## GalCer 18:1;O2/18:1

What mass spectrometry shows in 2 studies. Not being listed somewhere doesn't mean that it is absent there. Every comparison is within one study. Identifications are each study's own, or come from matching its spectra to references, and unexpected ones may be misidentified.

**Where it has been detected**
- liver (Homo sapiens); 1 study
- blood plasma (Homo sapiens); 1 study
- urine (Homo sapiens); 1 study
- cortical neurons (Mus musculus); 1 study